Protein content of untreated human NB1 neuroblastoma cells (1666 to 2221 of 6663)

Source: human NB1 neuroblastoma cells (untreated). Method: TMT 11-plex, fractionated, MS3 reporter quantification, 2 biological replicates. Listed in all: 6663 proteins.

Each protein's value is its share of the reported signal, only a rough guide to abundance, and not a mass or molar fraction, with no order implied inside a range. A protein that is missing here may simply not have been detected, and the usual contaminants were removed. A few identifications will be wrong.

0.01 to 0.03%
gene,protein
AARSD1,Alanyl-tRNA editing protein Aarsd1
ABCA3,Phospholipid-transporting ATPase ABCA3
ABCB7,"Iron-sulfur clusters transporter ABCB7, mitochondrial"
ABHD14B,Putative protein-lysine deacylase ABHD14B
ABR,Active breakpoint cluster region-related protein
ACADSB,"Short/branched chain specific acyl-CoA dehydrogenase, mitochondrial"
ACBD6,Acyl-CoA-binding domain-containing protein 6
ACOT1,Acyl-coenzyme A thioesterase 1
ACSL1,Long-chain-fatty-acid--CoA ligase 1
ACTR10,Actin-related protein 10
ADGRL2,Adhesion G protein-coupled receptor L2
ADISSP,Adipose-secreted signaling protein
ADRM1,Proteasomal ubiquitin receptor ADRM1
AFAP1,Actin filament-associated protein 1
AKAP8,A-kinase anchor protein 8
AKT3,RAC-gamma serine/threonine-protein kinase
ANAPC1,Anaphase-promoting complex subunit 1
ANKRD17,Ankyrin repeat domain-containing protein 17
ANP32A,Acidic leucine-rich nuclear phosphoprotein 32 family member A
ANP32E,Acidic leucine-rich nuclear phosphoprotein 32 family member E
APOL2,Apolipoprotein L2
ARF4,ADP-ribosylation factor 4
ARFGAP1,ADP-ribosylation factor GTPase-activating protein 1
ARFGAP2,ADP-ribosylation factor GTPase-activating protein 2
ARFGEF1,Brefeldin A-inhibited guanine nucleotide-exchange protein 1
ARFIP1,Arfaptin-1
ARHGAP21,Rho GTPase-activating protein 21
ARHGEF12,Rho guanine nucleotide exchange factor 12
ARHGEF7,Rho guanine nucleotide exchange factor 7
ARIH1,E3 ubiquitin-protein ligase ARIH1
ARL3,ADP-ribosylation factor-like protein 3
ARMC1,Armadillo repeat-containing protein 1
ARPC1B,Actin-related protein 2/3 complex subunit 1B
ARPC5,Actin-related protein 2/3 complex subunit 5
ASAP1,"Arf-GAP with SH3 domain, ANK repeat and PH domain-containing protein 1"
ATP1B3,Sodium/potassium-transporting ATPase subunit beta-3
ATP5ME,"ATP synthase F(0) complex subunit e, mitochondrial"
ATP5PD,"ATP synthase peripheral stalk subunit d, mitochondrial"
ATP6V1D,V-type proton ATPase subunit D
ATP6V1E1,V-type proton ATPase subunit E 1
ATP7A,Copper-transporting ATPase 1
ATP9A,Probable phospholipid-transporting ATPase IIA
ATR,Serine/threonine-protein kinase ATR
B2M,Beta-2-microglobulin
B3GAT3,Galactosylgalactosylxylosylprotein 3-beta-glucuronosyltransferase 3
BCAP29,B-cell receptor-associated protein 29
BCAR1,Breast cancer anti-estrogen resistance protein 1
BCAT1,"Branched-chain-amino-acid aminotransferase, cytosolic"
BCKDHA,"2-oxoisovalerate dehydrogenase subunit alpha, mitochondrial"
BCS1L,Mitochondrial chaperone BCS1
BDH2,Dehydrogenase/reductase SDR family member 6
BECN1,Beclin-1
BIN1,Myc box-dependent-interacting protein 1
BLVRB,Flavin reductase (NADPH)
BRD3,Bromodomain-containing protein 3
BRD4,Bromodomain-containing protein 4
BROX,BRO1 domain-containing protein BROX
BUB3,Mitotic checkpoint protein BUB3
C9orf78,Splicing factor C9orf78
CALM1,Calmodulin-1
CAPN7,Calpain-7
CARM1,Histone-arginine methyltransferase CARM1
CARMIL2,"Capping protein, Arp2/3 and myosin-I linker protein 2"
CASK,Peripheral plasma membrane protein CASK
CBR3,Carbonyl reductase [NADPH] 3
CBX3,Chromobox protein homolog 3
CBX5,Chromobox protein homolog 5
CC2D1A,Coiled-coil and C2 domain-containing protein 1A
CD2AP,CD2-associated protein
CD63,CD63 antigen
CDC42BPA,Serine/threonine-protein kinase MRCK alpha
CDK5,Cyclin-dependent kinase 5
CDR2L,Cerebellar degeneration-related protein 2-like
CEBPZ,CCAAT/enhancer-binding protein zeta
CENPV,Centromere protein V
CHMP7,Charged multivesicular body protein 7
CHN1,N-chimaerin
CHTOP,Chromatin target of PRMT1 protein
CISD2,CDGSH iron-sulfur domain-containing protein 2
CLCC1,Chloride channel CLIC-like protein 1
CLIP1,CAP-Gly domain-containing linker protein 1
CLIP2,CAP-Gly domain-containing linker protein 2
CLTB,Clathrin light chain B
CLVS2,Clavesin-2
CNBP,CCHC-type zinc finger nucleic acid binding protein
CNN3,Calponin-3
CNOT10,CCR4-NOT transcription complex subunit 10
CNPY2,Protein canopy homolog 2
CNTNAP1,Contactin-associated protein 1
COPS6,COP9 signalosome complex subunit 6
COPS7B,COP9 signalosome complex subunit 7b
COTL1,Coactosin-like protein
CPPED1,Serine/threonine-protein phosphatase CPPED1
CPSF3,Cleavage and polyadenylation specificity factor subunit 3
CPVL,Probable serine carboxypeptidase CPVL
CRABP2,Cellular retinoic acid-binding protein 2
CRELD1,Protein disulfide isomerase CRELD1
CRTAP,Cartilage-associated protein
CSTB,Cystatin-B
CTR9,RNA polymerase-associated protein CTR9 homolog
CTSA,Lysosomal protective protein
CTSB,Cathepsin B
CWC27,Spliceosome-associated protein CWC27 homolog
CYB5B,Cytochrome b5 type B
CYC1,"Cytochrome c1, heme protein, mitochondrial"
CYP20A1,Cytochrome P450 20A1
DAAM1,Disheveled-associated activator of morphogenesis 1
DBR1,Lariat debranching enzyme
DCPS,m7GpppX diphosphatase
DCXR,L-xylulose reductase
DDAH2,Putative hydrolase DDAH2
DDTL,D-dopachrome decarboxylase-like protein
DDX3X,ATP-dependent RNA helicase DDX3X
DDX50,ATP-dependent RNA helicase DDX50
DDX59,Probable ATP-dependent RNA helicase DDX59
DHTKD1,2-oxoadipate dehydrogenase complex component E1
DHX8,ATP-dependent RNA helicase DHX8
DIS3L2,DIS3-like exonuclease 2
DLGAP4,Disks large-associated protein 4
DNAJB1,DnaJ homolog subfamily B member 1
DNAJC10,DnaJ homolog subfamily C member 10
DNAJC11,DnaJ homolog subfamily C member 11
DNAJC2,DnaJ homolog subfamily C member 2
DNAJC8,DnaJ homolog subfamily C member 8
DNTTIP2,Deoxynucleotidyltransferase terminal-interacting protein 2
DPP7,Dipeptidyl peptidase 2
DRG2,Developmentally-regulated GTP-binding protein 2
DUS3L,tRNA-dihydrouridine(47) synthase [NAD(P)(+)]-like
DUSP12,Dual specificity protein phosphatase 12
DYNLL2,"Dynein light chain 2, cytoplasmic"
EDRF1,Erythroid differentiation-related factor 1
EEF1E1,Eukaryotic translation elongation factor 1 epsilon-1
EFL1,Elongation factor-like GTPase 1
EHMT1,Histone-lysine N-methyltransferase EHMT1
EIF1AX,"Eukaryotic translation initiation factor 1A, X-chromosomal"
EIF2B4,Translation initiation factor eIF2B subunit delta
EIF2B5,Translation initiation factor eIF2B subunit epsilon
EIF3J,Eukaryotic translation initiation factor 3 subunit J
EIF4A2,Eukaryotic initiation factor 4A-II
ELOB,Elongin-B
ELP3,Elongator complex protein 3
EMD,Emerin
ENAH,Protein enabled homolog
ENG,Endoglin
ENOPH1,Enolase-phosphatase E1
EPB41L1,Band 4.1-like protein 1
EPM2AIP1,EPM2A-interacting protein 1
EPS15,Epidermal growth factor receptor substrate 15
ERCC2,General transcription and DNA repair factor IIH helicase subunit XPD
ERCC4,DNA repair endonuclease XPF
ERGIC1,Endoplasmic reticulum-Golgi intermediate compartment protein 1
ERO1A,ERO1-like protein alpha
ESF1,ESF1 homolog
ESYT2,Extended synaptotagmin-2
ETFA,"Electron transfer flavoprotein subunit alpha, mitochondrial"
EXOC1,Exocyst complex component 1
EXOC3,Exocyst complex component 3
EXOC5,Exocyst complex component 5
EXOC8,Exocyst complex component 8
FADS2,Acyl-CoA 6-desaturase
FAHD2A,"Oxaloacetate tautomerase FAHD2A, mitochondrial"
FAM169A,Soluble lamin-associated protein of 75 kDa
FAM98A,Protein FAM98A
FHL1,Four and a half LIM domains protein 1
FLAD1,FAD synthase
FMN2,Formin-2
FMNL2,Formin-like protein 2
FN3K,Fructosamine-3-kinase
FNBP4,Formin-binding protein 4
FUS,RNA-binding protein FUS
FXR2,RNA-binding protein FXR2
GAR1,H/ACA ribonucleoprotein complex subunit 1
GATAD2A,Transcriptional repressor p66-alpha
GBE1,"1,4-alpha-glucan-branching enzyme"
GFRA2,GDNF family receptor alpha-2
GGCT,Gamma-glutamylcyclotransferase
GIPC1,PDZ domain-containing protein GIPC1
GLS,"Glutaminase kidney isoform, mitochondrial"
GMPPA,Mannose-1-phosphate guanylyltransferase regulatory subunit alpha
GNE,Bifunctional UDP-N-acetylglucosamine 2-epimerase/N-acetylmannosamine kinase
GNS,N-acetylglucosamine-6-sulfatase
GOLGA5,Golgin subfamily A member 5
GPATCH8,G patch domain-containing protein 8
GRPEL1,"GrpE protein homolog 1, mitochondrial"
GSK3B,Glycogen synthase kinase-3 beta
GSPT1,Eukaryotic peptide chain release factor GTP-binding subunit ERF3A
GSTM2,Glutathione S-transferase Mu 2
GSTZ1,Maleylacetoacetate isomerase
GTF2F1,General transcription factor IIF subunit 1
GTF3C2,General transcription factor 3C polypeptide 2
GYG1,Glycogenin-1
H2AZ1,Histone H2A.Z
H2BC12,Histone H2B type 1-K
HAGH,"Hydroxyacylglutathione hydrolase, mitochondrial"
HCCS,Holocytochrome c-type synthase
HEATR3,HEAT repeat-containing protein 3
HECTD1,E3 ubiquitin-protein ligase HECTD1
HELZ,Probable helicase with zinc finger domain
HERC1,Probable E3 ubiquitin-protein ligase HERC1
HEXA,Beta-hexosaminidase subunit alpha
HIP1,Huntingtin-interacting protein 1
HLA-A,"HLA class I histocompatibility antigen, A alpha chain"
HMBS,Porphobilinogen deaminase
HMGCS1,"Hydroxymethylglutaryl-CoA synthase, cytoplasmic"
HPF1,Histone PARylation factor 1
HSD17B12,Very-long-chain 3-oxoacyl-CoA reductase
HSD17B7,3-keto-steroid reductase/17-beta-hydroxysteroid dehydrogenase 7
HSPA13,Heat shock 70 kDa protein 13
HSPA14,Heat shock 70 kDa protein 14
IMPA1,Inositol monophosphatase 1
IMPDH2,Inosine-5'-monophosphate dehydrogenase 2
INPP5K,Inositol polyphosphate 5-phosphatase K
INTS1,Integrator complex subunit 1
INTS13,Integrator complex subunit 13
INTS3,Integrator complex subunit 3
IPO11,Importin-11
IPO4,Importin-4
IPO7,Importin-7
ISY1,Pre-mRNA-splicing factor ISY1 homolog
IVD,"Isovaleryl-CoA dehydrogenase, mitochondrial"
JPT2,Jupiter microtubule associated homolog 2
KATNAL1,Katanin p60 ATPase-containing subunit A-like 1
KATNB1,Katanin p80 WD40 repeat-containing subunit B1
KPNA2,Importin subunit alpha-1
KRI1,Protein KRI1 homolog
LDLR,Low-density lipoprotein receptor
LEMD2,LEM domain-containing protein 2
LEO1,RNA polymerase-associated protein LEO1
LIMS1,LIM and senescent cell antigen-like-containing domain protein 1
LMAN1,Protein ERGIC-53
LPP,Lipoma-preferred partner
LRRC40,Leucine-rich repeat-containing protein 40
LRRFIP2,Leucine-rich repeat flightless-interacting protein 2
LRSAM1,E3 ubiquitin-protein ligase LRSAM1
LSG1,Large subunit GTPase 1 homolog
LSM14B,Protein LSM14 homolog B
LTN1,E3 ubiquitin-protein ligase listerin
LUC7L,Putative RNA-binding protein Luc7-like 1
LYAR,Cell growth-regulating nucleolar protein
MANF,Mesencephalic astrocyte-derived neurotrophic factor
MAP4K5,Mitogen-activated protein kinase kinase kinase kinase 5
MAPK1,Mitogen-activated protein kinase 1
MAPKAPK2,MAP kinase-activated protein kinase 2
MAPRE1,Microtubule-associated protein RP/EB family member 1
MCCC1,"Methylcrotonoyl-CoA carboxylase subunit alpha, mitochondrial"
MED1,Mediator of RNA polymerase II transcription subunit 1
MEPCE,7SK snRNA methylphosphate capping enzyme
METTL3,N(6)-adenosine-methyltransferase catalytic subunit METTL3
MFN2,Mitofusin-2
MICU1,"Calcium uptake protein 1, mitochondrial"
MIOS,GATOR2 complex protein MIOS
MPST,3-mercaptopyruvate sulfurtransferase
MRPL24,Large ribosomal subunit protein uL24m
MRPL3,Large ribosomal subunit protein uL3m
MRPL37,Large ribosomal subunit protein mL37
MRPS15,Small ribosomal subunit protein uS15m
MRPS17,Small ribosomal subunit protein uS17m
MRPS2,Small ribosomal subunit protein uS2m
MRPS27,Small ribosomal subunit protein mS27
MRPS5,Small ribosomal subunit protein uS5m
MT-CO2,Cytochrome c oxidase subunit 2
MTHFD1L,"Monofunctional C1-tetrahydrofolate synthase, mitochondrial"
MTMR6,"Phosphatidylinositol-3,5-bisphosphate 3-phosphatase MTMR6"
MTX1,Metaxin-1
MYG1,MYG1 exonuclease
MYL12B,Myosin regulatory light chain 12B
MYO18A,Unconventional myosin-XVIIIa
NAB2,NGFI-A-binding protein 2
NACA,"Nascent polypeptide-associated complex subunit alpha, muscle-specific form"
NAP1L1,Nucleosome assembly protein 1-like 1
NAP1L4,Nucleosome assembly protein 1-like 4
NCBP2,Nuclear cap-binding protein subunit 2
NCOR1,Nuclear receptor corepressor 1
NCSTN,Nicastrin
NDUFA13,NADH dehydrogenase [ubiquinone] 1 alpha subcomplex subunit 13
NDUFA4,Cytochrome c oxidase subunit NDUFA4
NDUFA7,NADH dehydrogenase [ubiquinone] 1 alpha subcomplex subunit 7
NDUFA9,"NADH dehydrogenase [ubiquinone] 1 alpha subcomplex subunit 9, mitochondrial"
NDUFAF2,NADH dehydrogenase [ubiquinone] 1 alpha subcomplex assembly factor 2
NDUFAF7,"Protein arginine methyltransferase NDUFAF7, mitochondrial"
NDUFB10,NADH dehydrogenase [ubiquinone] 1 beta subcomplex subunit 10
NDUFB6,NADH dehydrogenase [ubiquinone] 1 beta subcomplex subunit 6
NEDD8,Ubiquitin-like protein NEDD8
NELFA,Negative elongation factor A
NELFB,Negative elongation factor B
NEMF,Ribosome quality control complex subunit NEMF
NF1,Neurofibromin
NFXL1,NF-X1-type zinc finger protein NFXL1
NHERF1,Na(+)/H(+) exchange regulatory cofactor NHE-RF1
NIF3L1,NIF3-like protein 1
NIPSNAP3A,Protein NipSnap homolog 3A
NIT1,Deaminated glutathione amidase
NOA1,Nitric oxide-associated protein 1
NOL6,Nucleolar protein 6
NOL8,Nucleolar protein 8
NOTCH1,Neurogenic locus notch homolog protein 1
NPR1,Atrial natriuretic peptide receptor 1
NRBP1,Nuclear receptor-binding protein
NSD3,Histone-lysine N-methyltransferase NSD3
NSDHL,"Sterol-4-alpha-carboxylate 3-dehydrogenase, decarboxylating"
NT5DC2,5'-nucleotidase domain-containing protein 2
NUCKS1,Nuclear ubiquitous casein and cyclin-dependent kinase substrate 1
NUDT21,Cleavage and polyadenylation specificity factor subunit 5
NUP160,Nuclear pore complex protein Nup160
NUP54,Nucleoporin p54
NUP88,Nuclear pore complex protein Nup88
NXN,Nucleoredoxin
OAT,"Ornithine aminotransferase, mitochondrial"
OCIAD2,OCIA domain-containing protein 2
OCRL,Inositol polyphosphate 5-phosphatase OCRL
OGFR,Opioid growth factor receptor
OSBPL3,Oxysterol-binding protein-related protein 3
OSBPL8,Oxysterol-binding protein-related protein 8
OXSR1,Serine/threonine-protein kinase OSR1
P3H1,Prolyl 3-hydroxylase 1
PAF1,RNA polymerase II-associated factor 1 homolog
PANK4,4'-phosphopantetheine phosphatase
PAPOLA,Poly(A) polymerase alpha
PAPSS1,Bifunctional 3'-phosphoadenosine 5'-phosphosulfate synthase 1
PBDC1,Protein PBDC1
PCCB,"Propionyl-CoA carboxylase beta chain, mitochondrial"
PCID2,PCI domain-containing protein 2
PCNP,PEST proteolytic signal-containing nuclear protein
PCSK1,Neuroendocrine convertase 1
PDCD5,Programmed cell death protein 5
PDE12,"2',5'-phosphodiesterase 12"
PDP1,"[Pyruvate dehydrogenase [acetyl-transferring]]-phosphatase 1, mitochondrial"
PEX11B,Peroxisomal membrane protein 11B
PFDN5,Prefoldin subunit 5
PFDN6,Prefoldin subunit 6
PGLS,6-phosphogluconolactonase
PGM2,Phosphopentomutase
PGM2L1,"Glucose 1,6-bisphosphate synthase"
PGP,Glycerol-3-phosphate phosphatase
PHLDB1,Pleckstrin homology-like domain family B member 1
PI4KB,Phosphatidylinositol 4-kinase beta
PIK3C3,Phosphatidylinositol 3-kinase catalytic subunit type 3
PKN1,Serine/threonine-protein kinase N1
PLBD2,Putative phospholipase B-like 2
PLCB1,"1-phosphatidylinositol 4,5-bisphosphate phosphodiesterase beta-1"
PLEKHA5,Pleckstrin homology domain-containing family A member 5
PLOD1,"Procollagen-lysine,2-oxoglutarate 5-dioxygenase 1"
PLOD3,Multifunctional procollagen lysine hydroxylase and glycosyltransferase LH3
PNPLA6,Patatin-like phospholipase domain-containing protein 6
POGLUT1,Protein O-glucosyltransferase 1
POLDIP2,Polymerase delta-interacting protein 2
POLDIP3,Polymerase delta-interacting protein 3
POLR2G,DNA-directed RNA polymerase II subunit RPB7
POLR3B,DNA-directed RNA polymerase III subunit RPC2
PPIF,"Peptidyl-prolyl cis-trans isomerase F, mitochondrial"
PPIG,Peptidyl-prolyl cis-trans isomerase G
PPIL4,Peptidyl-prolyl cis-trans isomerase-like 4
PPM1A,Protein phosphatase 1A
PPP1R12A,Protein phosphatase 1 regulatory subunit 12A
PPP3CA,Protein phosphatase 3 catalytic subunit alpha
PPP4R1,Serine/threonine-protein phosphatase 4 regulatory subunit 1
PPP4R2,Serine/threonine-protein phosphatase 4 regulatory subunit 2
PPP4R3A,Serine/threonine-protein phosphatase 4 regulatory subunit 3A
PPWD1,Peptidylprolyl isomerase domain and WD repeat-containing protein 1
PRCC,Proline-rich protein PRCC
PRKAR2A,cAMP-dependent protein kinase type II-alpha regulatory subunit
PRKAR2B,cAMP-dependent protein kinase type II-beta regulatory subunit
PRKRA,Interferon-inducible double-stranded RNA-dependent protein kinase activator A
PRMT3,Protein arginine N-methyltransferase 3
PRPF31,U4/U6 small nuclear ribonucleoprotein Prp31
PRPF39,Pre-mRNA-processing factor 39
PRPF40A,Pre-mRNA-processing factor 40 homolog A
PRPSAP1,Phosphoribosyl pyrophosphate synthase-associated protein 1
PSD3,PH and SEC7 domain-containing protein 3
PSMA2,Proteasome subunit alpha type-2
PSMB3,Proteasome subunit beta type-3
PSMB7,Proteasome subunit beta type-7
PSMD14,26S proteasome non-ATPase regulatory subunit 14
PSMD7,26S proteasome non-ATPase regulatory subunit 7
PSMD9,26S proteasome non-ATPase regulatory subunit 9
PTGR2,Prostaglandin reductase 2
PTMA,Prothymosin alpha
PTPN9,Tyrosine-protein phosphatase non-receptor type 9
PURA,Transcriptional activator protein Pur-alpha
PUS1,Pseudouridylate synthase 1 homolog
QRSL1,"Glutamyl-tRNA(Gln) amidotransferase subunit A, mitochondrial"
RAB10,Ras-related protein Rab-10
RAB1A,Ras-related protein Rab-1A
RAB21,Ras-related protein Rab-21
RAB34,Ras-related protein Rab-34
RAB3A,Ras-related protein Rab-3A
RACGAP1,Rac GTPase-activating protein 1
RAE1,mRNA export factor RAE1
RB1CC1,RB1-inducible coiled-coil protein 1
RBBP7,Histone-binding protein RBBP7
RBKS,Ribokinase
RBM15B,Putative RNA-binding protein 15B
RBM17,Splicing factor 45
RBM20,RNA-binding protein 20
RBM3,RNA-binding protein 3
RBM5,RNA-binding protein 5
RCOR1,REST corepressor 1
RELA,Transcription factor p65
RFC2,Replication factor C subunit 2
RFC3,Replication factor C subunit 3
RILPL1,RILP-like protein 1
RNMT,mRNA cap guanine-N(7) methyltransferase
ROCK2,Rho-associated protein kinase 2
RPA2,Replication protein A 32 kDa subunit
RPL22,Large ribosomal subunit protein eL22
RPL27A,Large ribosomal subunit protein uL15
RPL29,Large ribosomal subunit protein eL29
RPL35A,Large ribosomal subunit protein eL33
RPL36,Large ribosomal subunit protein eL36
RPL7,Large ribosomal subunit protein uL30
RPS14,Small ribosomal subunit protein uS11
RPS28,Small ribosomal subunit protein eS28
RPS6KA3,Ribosomal protein S6 kinase alpha-3
RPSA,Small ribosomal subunit protein uS2
RPTOR,Regulatory-associated protein of mTOR
RPUSD2,Pseudouridylate synthase RPUSD2
RRP1,Ribosomal RNA processing protein 1 homolog A
RRS1,Ribosome biogenesis regulatory protein homolog
RUSF1,RUS family member 1
S100A4,Protein S100-A4
SAP130,Histone deacetylase complex subunit SAP130
SBNO1,Protein strawberry notch homolog 1
SCAF11,Protein SCAF11
SCAF8,SR-related and CTD-associated factor 8
SCLY,Selenocysteine lyase
SCML2,Sex comb on midleg-like protein 2
SCYL1,N-terminal kinase-like protein
SEC13,Protein SEC13 homolog
SEC24D,Protein transport protein Sec24D
SEH1L,Nucleoporin SEH1
SERPINB1,Leukocyte elastase inhibitor
SETD3,Actin-histidine N-methyltransferase
SETDB1,Histone-lysine N-methyltransferase SETDB1
SGTB,Small glutamine-rich tetratricopeptide repeat-containing protein beta
SH3BGRL,Adapter SH3BGRL
SH3PXD2B,SH3 and PX domain-containing protein 2B
SH3TC1,SH3 domain and tetratricopeptide repeat-containing protein 1
SHANK2,SH3 and multiple ankyrin repeat domains protein 2
SKIC8,Superkiller complex protein 8
SLAIN2,SLAIN motif-containing protein 2
SLC25A10,Mitochondrial dicarboxylate carrier
SLC25A12,"Electrogenic aspartate/glutamate antiporter SLC25A12, mitochondrial"
SLC25A5,ADP/ATP translocase 2
SLC30A9,"Proton-coupled zinc antiporter SLC30A9, mitochondrial"
SLC33A1,Acetyl-coenzyme A transporter 1
SLC39A14,Metal cation symporter ZIP14
SMARCB1,SWI/SNF-related matrix-associated actin-dependent regulator of chromatin subfamily B member 1
SMC6,Structural maintenance of chromosomes protein 6
SMPD4,Sphingomyelin phosphodiesterase 4
SNAPIN,SNARE-associated protein Snapin
SNF8,Vacuolar-sorting protein SNF8
SNRPA,U1 small nuclear ribonucleoprotein A
SNX14,Sorting nexin-14
SNX17,Sorting nexin-17
SNX27,Sorting nexin-27
SNX9,Sorting nexin-9
SPTLC1,Serine palmitoyltransferase 1
SRI,Sorcin
SRP9,Signal recognition particle 9 kDa protein
SRPK2,SRSF protein kinase 2
SRPRB,Signal recognition particle receptor subunit beta
SRSF3,Serine/arginine-rich splicing factor 3
SRSF5,Serine/arginine-rich splicing factor 5
STAT3,Signal transducer and activator of transcription 3
STAT6,Signal transducer and activator of transcription 6
STAU1,Double-stranded RNA-binding protein Staufen homolog 1
STIM2,Stromal interaction molecule 2
STRN,Striatin
STX18,Syntaxin-18
SYNJ1,Synaptojanin-1
SYNPO2,Synaptopodin-2
SYP,Synaptophysin
TARDBP,TAR DNA-binding protein 43
TASOR,Protein TASOR
TASOR2,Protein TASOR 2
TBCA,Tubulin-specific chaperone A
TBL1XR1,F-box-like/WD repeat-containing protein TBL1XR1
TBL2,Transducin beta-like protein 2
TBX3,T-box transcription factor TBX3
TCEA1,Transcription elongation factor A protein 1
TDRKH,Tudor and KH domain-containing protein
TERF2,Telomeric repeat-binding factor 2
TGS1,Trimethylguanosine synthase
THBS3,Thrombospondin-3
THOC5,THO complex subunit 5
THUMPD1,THUMP domain-containing protein 1
TIMM13,Mitochondrial import inner membrane translocase subunit Tim13
TIMM50,Mitochondrial import inner membrane translocase subunit TIM50
TIMMDC1,"Complex I assembly factor TIMMDC1, mitochondrial"
TJP1,Tight junction protein 1
TM9SF2,Transmembrane 9 superfamily member 2
TMEM192,Transmembrane protein 192
TMEM230,Transmembrane protein 230
TMX2,Thioredoxin-related transmembrane protein 2
TNPO3,Transportin-3
TNRC6B,Trinucleotide repeat-containing gene 6B protein
TOR1AIP2,Torsin-1A-interacting protein 2
TRIM2,Tripartite motif-containing protein 2
TRIM24,Transcription intermediary factor 1-alpha
TRIM25,E3 ubiquitin/ISG15 ligase TRIM25
TRIM33,E3 ubiquitin-protein ligase TRIM33
TRIM46,Tripartite motif-containing protein 46
TRMT5,tRNA (guanine(37)-N(1))-methyltransferase
TRMT6,tRNA (adenine(58)-N(1))-methyltransferase non-catalytic subunit TRM6
TRUB1,Pseudouridylate synthase TRUB1
TSN,Translin
TTC19,"Tetratricopeptide repeat protein 19, mitochondrial"
TTF2,Transcription termination factor 2
TUBB,Tubulin beta chain
TUBGCP3,Gamma-tubulin complex component 3
TXN,Thioredoxin
TXNL1,Thioredoxin-like protein 1
UAP1L1,UDP-N-acetylhexosamine pyrophosphorylase-like protein 1
UBE2K,Ubiquitin-conjugating enzyme E2 K
UBE2Q1,Ubiquitin-conjugating enzyme E2 Q1
UBE2T,Ubiquitin-conjugating enzyme E2 T
UBE2Z,Ubiquitin-conjugating enzyme E2 Z
UBE4A,Ubiquitin conjugation factor E4 A
UBXN1,UBX domain-containing protein 1
UFD1,Ubiquitin recognition factor in ER-associated degradation protein 1
UHRF1,E3 ubiquitin-protein ligase UHRF1
UNC5C,Netrin receptor UNC5C
UQCRB,Cytochrome b-c1 complex subunit 7
USE1,Vesicle transport protein USE1
USP10,Ubiquitin carboxyl-terminal hydrolase 10
USP14,Ubiquitin carboxyl-terminal hydrolase 14
USP36,Ubiquitin carboxyl-terminal hydrolase 36
UTP14A,U3 small nucleolar RNA-associated protein 14 homolog A
UTP4,U3 small nucleolar RNA-associated protein 4 homolog
VAPA,Vesicle-associated membrane protein-associated protein A
VAPB,Vesicle-associated membrane protein-associated protein B/C
VAV2,Guanine nucleotide exchange factor VAV2
VPS16,Vacuolar protein sorting-associated protein 16 homolog
VPS28,Vacuolar protein sorting-associated protein 28 homolog
VPS33B,Vacuolar protein sorting-associated protein 33B
VPS35L,VPS35 endosomal protein-sorting factor-like
VPS36,Vacuolar protein-sorting-associated protein 36
VPS51,Vacuolar protein sorting-associated protein 51 homolog
VWA8,von Willebrand factor A domain-containing protein 8
WASF1,Actin-binding protein WASF1
WDR18,WD repeat-containing protein 18
WDR36,WD repeat-containing protein 36
WDR48,WD repeat-containing protein 48
WFS1,Wolframin
WRNIP1,ATPase WRNIP1
WTAP,Pre-mRNA-splicing regulator WTAP
XPR1,Solute carrier family 53 member 1
YBX3,Y-box-binding protein 3
YTHDC1,YTH domain-containing protein 1
ZC3H15,Zinc finger CCCH domain-containing protein 15
ZCCHC3,Zinc finger CCHC domain-containing protein 3
ZCCHC8,Zinc finger CCHC domain-containing protein 8
ZFC3H1,Zinc finger C3H1 domain-containing protein
ZMYM4,Zinc finger MYM-type protein 4
ZW10,Centromere/kinetochore protein zw10 homolog
ZZEF1,Zinc finger ZZ-type and EF-hand domain-containing protein 1